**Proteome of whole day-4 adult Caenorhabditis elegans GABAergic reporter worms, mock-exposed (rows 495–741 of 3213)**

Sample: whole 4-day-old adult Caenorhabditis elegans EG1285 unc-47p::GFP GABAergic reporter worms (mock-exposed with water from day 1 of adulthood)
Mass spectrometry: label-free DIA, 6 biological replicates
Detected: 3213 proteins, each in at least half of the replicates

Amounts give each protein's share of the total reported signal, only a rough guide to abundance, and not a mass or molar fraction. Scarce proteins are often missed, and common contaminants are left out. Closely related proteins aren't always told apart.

ctc-2 (Cytochrome c oxidase subunit 2): 0.034%; alh-9 (Putative aldehyde dehydrogenase family 7 member A1 homolog): 0.034%; pat-10 (Paralysed Arrest at Two-fold): 0.034%; T25B9.9 (6-phosphogluconate dehydrogenase, decarboxylating): 0.033%; npp-9 (Nuclear Pore complex Protein): 0.033%; gpx-2 (Glutathione peroxidase 2): 0.033%; T28D9.1 (Uncharacterized protein T28D9.1): 0.033%; CELE_F20G2.2 (NAD(P)-binding protein): 0.033%; dss-1 (Probable 26S proteasome complex subunit dss-1): 0.033%; dao-5 (Nucleolar protein dao-5): 0.033%; vit-1 (Vitellogenin-1): 0.033%; eif-2gamma (protein-synthesizing GTPase): 0.033%; cct-8 (T-complex protein 1 subunit theta): 0.033%; hadb-1 (Probable 3-ketoacyl-CoA thiolase): 0.033%; C16A3.5 (NADH dehydrogenase [ubiquinone] 1 beta subcomplex subunit 9): 0.033%; CELE_W08E12.7 (Peptidase_M24 domain-containing protein): 0.033%; hacl-1 (2-HydroxyAcyl-CoA Lyase 1): 0.033%; snr-1 (Small nuclear ribonucleoprotein Sm D3): 0.033%; arl-8 (ADP-ribosylation factor-like protein 8B): 0.033%; ttr-6 (TransThyretin-Related family domain): 0.033%.
B0272.3 (Probable 3-hydroxyacyl-CoA dehydrogenase B0272.3): 0.033%; unc-22 (Twitchin): 0.032%; gyg-1 (Glycogenin-1): 0.032%; rpn-6.1 (Probable 26S proteasome regulatory subunit rpn-6.1): 0.032%; pod-1 (Coronin-7): 0.032%; CELE_K12C11.1 (AMP_N domain-containing protein): 0.032%; tax-6 (Serine/threonine-protein phosphatase 2B catalytic subunit): 0.032%; clp-1 (Calpain clp-1): 0.032%; CELE_Y47G6A.21 (3-oxoacyl-[acyl-carrier-protein] reductase FabG-like): 0.032%; nars-1 (Asparagine--tRNA ligase, cytoplasmic): 0.032%; CELE_Y11D7A.10 (Transposase): 0.032%; qars-1 (Probable glutamine--tRNA ligase): 0.032%; ran-4 (Probable nuclear transport factor 2): 0.032%; ubxn-1 (UBX domain-containing protein 1): 0.031%; mlc-4 (Myosin regulatory light chain): 0.031%; sup-46 (SUPpressor): 0.031%; paa-1 (Probable serine/threonine-protein phosphatase PP2A regulatory subunit): 0.031%; alh-3 (10-formyltetrahydrofolate dehydrogenase): 0.031%; cisd-1 (ZnF_CDGSH domain-containing protein): 0.031%; tnc-2 (Troponin C, isoform 2): 0.031%.
ttr-41 (TransThyretin-Related family domain): 0.031%; gsr-1 (Glutathione reductase, mitochondrial): 0.031%; cysl-1 (Cysteine synthase 1): 0.031%; rpl-17 (Large ribosomal subunit protein uL22): 0.031%; pbs-1 (Proteasome subunit beta): 0.031%; cytb-5.1 (Cytochrome b5 heme-binding domain-containing protein): 0.031%; CELE_R13H4.2 (Uncharacterized protein): 0.031%; rab-6.1 (Ras-related protein rab-6.1): 0.031%; dif-1 (Protein dif-1): 0.031%; adss-1 (Adenylosuccinate synthetase): 0.031%; ubc-9 (SUMO-conjugating enzyme UBC9): 0.031%; zig-11 (Ig-like domain-containing protein): 0.031%; rml-1 (UTP--glucose-1-phosphate uridylyltransferase): 0.03%; acs-4 (Fatty Acid CoA Synthetase family): 0.03%; rpl-24 (Large ribosomal subunit protein eL24): 0.03%; aagr-3 (DUF5110 domain-containing protein): 0.03%; CELE_F45D11.14 (B30.2/SPRY domain-containing protein): 0.03%; pqn-22 (ZM domain-containing protein): 0.03%; rpl-23A.2 (Large ribosomal subunit protein uL23B): 0.03%; dhs-25 (DeHydrogenases, Short chain): 0.03%.
C11D2.7 (PUA domain-containing protein): 0.03%; cand-1 (Cullin-associated NEDD8-dissociated protein 1): 0.03%; CELE_Y62H9A.3 (Candidate secreted effector protein): 0.03%; glh-1 (ATP-dependent RNA helicase glh-1): 0.03%; CELE_Y51H1A.3 (NADH dehydrogenase [ubiquinone] 1 beta subcomplex subunit 8, mitochondrial): 0.03%; fkb-6 (peptidylprolyl isomerase): 0.03%; alh-13 (Probable delta-1-pyrroline-5-carboxylate synthase): 0.03%; cct-6 (T-complex protein 1 subunit zeta): 0.03%; mca-3 (Calcium-transporting ATPase): 0.03%; acdh-12 (Acyl CoA DeHydrogenase): 0.03%; ech-7 (Enoyl-CoA Hydratase): 0.03%; pfd-5 (Probable prefoldin subunit 5): 0.03%; pcn-1 (Proliferating cell nuclear antigen): 0.03%; nduf-9 (NmrA domain-containing protein): 0.03%; eif-2A (Eukaryotic translation initiation factor 2A): 0.029%; dlat-1 (Dihydrolipoyllysine-residue acetyltransferase component of pyruvate dehydrogenase complex, mitochondrial): 0.029%; F49C12.11 (Translation machinery-associated protein 7 homolog): 0.029%; copg-1 (Probable coatomer subunit gamma): 0.029%; fasn-1 (Carrier domain-containing protein): 0.029%; rpt-1 (26S proteasome regulatory subunit 7): 0.029%.
tba-7 (Tubulin alpha chain): 0.029%; rpt-2 (Probable 26S proteasome regulatory subunit 4): 0.029%; cyn-1 (Peptidyl-prolyl cis-trans isomerase 1): 0.029%; nuo-2 (NADH dehydrogenase [ubiquinone] iron-sulfur protein 3, mitochondrial): 0.029%; ttx-7 (Inositol monophosphatase ttx-7): 0.029%; T20B12.7 (Anamorsin homolog): 0.029%; ogdh-1 (2-oxoglutarate dehydrogenase, mitochondrial): 0.029%; rpt-4 (Probable 26S proteasome regulatory subunit 10B): 0.029%; eps-8 (SH3 domain-containing protein): 0.028%; dpt-1 (Dipeptidyl peptidase 3): 0.028%; yars-1 (Tyrosine--tRNA ligase): 0.028%; eif-3.j (Eukaryotic translation initiation factor 3 30 kDa subunit): 0.028%; mig-6 (Papilin): 0.028%; rpt-5 (26S protease regulatory subunit 6A): 0.028%; epi-1 (Laminin-like protein epi-1): 0.028%; nuo-1 (NADH dehydrogenase [ubiquinone] flavoprotein 1, mitochondrial): 0.028%; cav-1 (Caveolin-1): 0.028%; ddx-17 (RNA helicase): 0.028%; men-1 (Malic enzyme): 0.028%; lars-1 (Leucine--tRNA ligase): 0.028%.
bckd-1b (Transket_pyr domain-containing protein): 0.028%; ttr-18 (TransThyretin-Related family domain): 0.028%; tba-4 (Tubulin alpha chain): 0.028%; CELE_F48C1.6 (OCIA domain-containing protein): 0.028%; pfd-1 (Probable prefoldin subunit 1): 0.028%; rpl-37A (Large ribosomal subunit protein eL43): 0.028%; uev-1 (Ubiquitin-conjugating enzyme E2 variant 1): 0.028%; asb-1 (ATP synthase F(0) complex subunit B1, mitochondrial): 0.028%; frm-1 (Moesin/ezrin/radixin homolog 1): 0.027%; CELE_Y71F9AL.9 (CUE domain-containing protein): 0.027%; aass-1 (Lysine ketoglutarate reductase): 0.027%; ima-3 (Importin subunit alpha-3): 0.027%; copa-1 (Coatomer subunit alpha): 0.027%; glb-12 (GLOBIN domain-containing protein): 0.027%; clic-1 (Clathrin light chain): 0.027%; ilys-5 (lysozyme): 0.027%; ads-1 (Alkyldihydroxyacetonephosphate synthase): 0.027%; nola-3 (Putative H/ACA ribonucleoprotein complex subunit 3): 0.027%; lam-1 (LAMinin related. See also lmb): 0.027%; ctsa-1.2 (Serine carboxypeptidase ctsa-1.2): 0.027%.
rpa-1 (Probable replication factor A 73 kDa subunit): 0.027%; rps-15 (Small ribosomal subunit protein uS19): 0.027%; pdi-6 (Protein disulfide-isomerase A6 homolog): 0.027%; sod-2 (Superoxide dismutase [Mn] 1, mitochondrial): 0.027%; ttr-51 (TransThyretin-Related family domain): 0.027%; CELE_F48E8.3 (FAD_binding_2 domain-containing protein): 0.027%; klc-2 (Kinesin light chain): 0.027%; cas-1 (C-CAP/cofactor C-like domain-containing protein): 0.027%; rps-29 (40S ribosomal protein S29): 0.027%; ucr-2.2 (Peptidase_M16 domain-containing protein): 0.027%; alp-1 (ALP/Enigma encoding): 0.027%; cra-1 (N-terminal acetyltransferase B complex subunit NAA25 homolog): 0.027%; abce-1 (ABC transporter, class E): 0.027%; ZK673.2 (Probable adenylate kinase isoenzyme ZK673.2): 0.026%; ddo-3 (D-aspartate oxidase 3): 0.026%; F37H8.5 (GILT-like protein F37H8.5): 0.026%; CELE_K07E3.4 (formate--tetrahydrofolate ligase): 0.026%; acdh-7 (Acyl CoA DeHydrogenase): 0.026%; csr-1 (Piwi domain-containing protein): 0.026%; CELE_Y71H10B.1 (Cytosolic purine 5'-nucleotidase): 0.026%.
C02D5.4 (Glutathione S-transferase omega): 0.026%; msra-1 (peptide-methionine (S)-S-oxide reductase): 0.026%; egl-4 (cGMP-dependent protein kinase egl-4): 0.026%; eif-3.L (Eukaryotic translation initiation factor 3 subunit L): 0.026%; cif-1 (COP9/Signalosome and eIF3 complex-shared subunit 1): 0.026%; hpo-19 (NADH-cytochrome b5 reductase): 0.025%; rpn-1 (26S proteasome non-ATPase regulatory subunit 2): 0.025%; pqn-52 (Prion-like-(Q/N-rich)-domain-bearing protein): 0.025%; cht-3 (Chitinase-like protein C25A8.4): 0.025%; C15H9.9 (Protein sleepless): 0.025%; bckd-1A (2-oxoisovalerate dehydrogenase subunit alpha, mitochondrial): 0.025%; fars-1 (phenylalanine--tRNA ligase): 0.025%; fkb-1 (peptidylprolyl isomerase): 0.025%; C18E9.4 (NADH dehydrogenase [ubiquinone] 1 beta subcomplex subunit 3): 0.025%; atad-3 (ATPase family AAA domain-containing protein 3): 0.025%; mars-1 (Methionine--tRNA ligase, cytoplasmic): 0.025%; spp-5 (Saposin B-type domain-containing protein): 0.025%; gpb-1 (Guanine nucleotide-binding protein subunit beta-1): 0.025%; ucr-2.3 (Peptidase_M16 domain-containing protein): 0.025%; CELE_H34C03.2 (Ubiquitin carboxyl-terminal hydrolase): 0.025%.
prp-19 (Pre-mRNA-processing factor 19): 0.025%; dkc-1 (Putative H/ACA ribonucleoprotein complex subunit 4): 0.025%; ech-5 (Enoyl-CoA Hydratase): 0.025%; gcn-1 (TOG domain-containing protein): 0.025%; rsp-2 (Probable splicing factor, arginine/serine-rich 2): 0.025%; gfat-2 (glutamine--fructose-6-phosphate transaminase (isomerizing)): 0.024%; CELE_T28F4.5 (Mammalian cell Death Associated Protein related): 0.024%; rnr-1 (Ribonucleoside-diphosphate reductase large subunit): 0.024%; msd-2 (MSP domain-containing protein): 0.024%; kat-1 (Acetyl-CoA acetyltransferase homolog, mitochondrial): 0.024%; CELE_F44E5.1 (ATP synthase subunit e, mitochondrial): 0.024%; hars-1 (Histidine--tRNA ligase): 0.024%; vpr-1 (Major sperm protein): 0.024%; fkb-5 (peptidylprolyl isomerase): 0.024%; ears-1 (glutamate--tRNA ligase): 0.024%; Y37D8A.2 (Putative phospholipase B-like 1): 0.024%; CELE_ZK829.7 (PKS_ER domain-containing protein): 0.024%; slc-25a10 (Mitochondrial dicarboxylate carrier): 0.024%; ubc-7 (Probable ubiquitin-conjugating enzyme E2 7): 0.024%; maph-1.1 (Microtubule-associated protein homolog maph-1.1): 0.024%.
laf-1 (ATP-dependent RNA helicase laf-1): 0.024%; cox-4 (Cytochrome c oxidase subunit 4): 0.024%; K11H3.3 (Putative tricarboxylate transport protein, mitochondrial): 0.024%; rpn-3 (26S proteasome non-ATPase regulatory subunit 3): 0.024%; sucl-2 (Succinate--CoA ligase): 0.023%; acdh-10 (Probable medium-chain specific acyl-CoA dehydrogenase 10, mitochondrial): 0.023%; sucg-1 (Succinate--CoA ligase [GDP-forming] subunit beta, mitochondrial): 0.023%; chdp-1 (Calponin homology domain-containing protein): 0.023%; istr-1 (IST1 homolog): 0.023%; CELE_F35G12.12 (26S proteasome non-ATPase regulatory subunit 5): 0.023%; tufm-1 (Elongation factor Tu, mitochondrial): 0.023%; ahsa-1 (Aha1_N domain-containing protein): 0.023%; acdh-3 (Acyl CoA DeHydrogenase): 0.023%; nduf-11 (NADH Ubiquinone oxidoreductase Fe-S protein): 0.023%; CELE_F20D1.3 (Protein Skeletor): 0.023%; rps-24 (40S ribosomal protein S24): 0.023%; tpp-2 (Tripeptidyl-peptidase 2): 0.023%; C28H8.3 (Uncharacterized helicase C28H8.3): 0.023%; clik-2 (Calponin-like protein clik-2): 0.023%; C42D4.1 (DUF148 domain-containing protein): 0.023%.
art-1 (Probable very-long-chain enoyl-CoA reductase art-1): 0.023%; pycr-1 (pyrroline-5-carboxylate reductase): 0.023%; ttr-5 (Transthyretin-like protein 5): 0.023%; map-2 (Methionine aminopeptidase 2): 0.023%; CELE_Y57A10A.26 (GST N-terminal domain-containing protein): 0.023%; ret-1 (Reticulon-like protein): 0.023%; vha-19 (V-type proton ATPase subunit S1): 0.023%; rpn-9 (26S proteasome non-ATPase regulatory subunit 13): 0.022%; mccc-1 (MethylCrotonoyl-Coenzyme A Carboxylase (Alpha)): 0.022%; cct-3 (T-complex protein 1 subunit gamma): 0.022%; CELE_Y62H9A.5 (Conserved secreted protein): 0.022%; nstp-5 (Nucleotide Sugar TransPorter family): 0.022%; glp-4 (Valine--tRNA ligase): 0.022%; clec-87 (C-type lectin domain-containing protein 87): 0.022%; nex-3 (Annexin): 0.022%; phy-2 (Prolyl 4-hydroxylase subunit alpha-2): 0.022%; pfd-6 (Probable prefoldin subunit 6): 0.022%; pah-1 (Phenylalanine-4-hydroxylase): 0.022%; cpr-9 (Pept_C1 domain-containing protein): 0.022%; prmt-5 (Protein arginine N-methyltransferase 5): 0.022%.
spcs-2 (Signal peptidase complex subunit 2): 0.022%; tmem-120 (TMEM (Human TransMEMbrane protein) homolog): 0.022%; sti-1 (Stress-induced-phosphoprotein 1): 0.022%; hpo-34 (Protein kinase domain-containing protein): 0.022%; tbh-1 (Tyramine beta-hydroxylase): 0.022%; hrpk-1 (Heterogeneous nuclear ribonucleoprotein K homolog): 0.022%; mcm-7 (DNA replication licensing factor MCM7): 0.022%; nuo-4 (NADH dehydrogenase [ubiquinone] 1 alpha subcomplex subunit 10, mitochondrial): 0.022%; gst-13 (Glutathione S-Transferase): 0.022%; CELE_F42A10.5 (Protein CDV3 homolog): 0.022%; CELE_Y54E5A.5 (Polysacc_synt_4 domain-containing protein): 0.022%; rpl-15 (Large ribosomal subunit protein eL15): 0.022%; rpn-13 (Proteasomal ubiquitin receptor ADRM1 homolog): 0.022%; cox-6A (Cytochrome c oxidase subunit 6A, mitochondrial): 0.022%; rpt-6 (26S proteasome regulatory subunit 8): 0.021%; srpa-72 (Signal recognition particle subunit SRP72): 0.021%; fip-5 (Fungus-Induced Protein): 0.021%; let-60 (Ras protein let-60): 0.021%; rab-5 (RAB family): 0.021%; ctsa-2 (Carboxypeptidase): 0.021%.
nud-1 (CS domain-containing protein): 0.021%; pfk-1.1 (ATP-dependent 6-phosphofructokinase 1): 0.021%; pmt-1 (Phosphoethanolamine N-methyltransferase 1): 0.021%; mrps-28 (Mitochondrial Ribosomal Protein, Small): 0.021%; gei-15 (GEX Interacting protein): 0.021%; CELE_T08G11.1 (Vacuolar protein sorting-associated protein 13): 0.021%; CELE_Y54F10AM.5 (NADH dehydrogenase [ubiquinone] 1 alpha subcomplex subunit 8): 0.021%.